Radical SAM core domain-containing protein (SCO6766), Streptomyces coelicolor

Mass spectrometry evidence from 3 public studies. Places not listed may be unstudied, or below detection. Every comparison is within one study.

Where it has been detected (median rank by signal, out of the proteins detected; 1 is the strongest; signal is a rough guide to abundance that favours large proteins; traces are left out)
cultured cells | rank 940 of 1700 (3 studies, 870 to 980)

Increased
mycelium of Streptomyces coelicolor M1152 from batch fermentations; 65 h vs 33 h after inoculation (after vs before phosphate depletion): 1.7× (n=3)
Streptomyces coelicolor colonies grown on SFM agar; strain 9H1A vs wild type: 2.1× (n=3)

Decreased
mycelium of Streptomyces coelicolor M1152 from batch fermentations vs mycelium of Streptomyces coelicolor M145 from batch fermentations; M1152 vs M145 at 33 h after inoculation: 1.8× (n=3)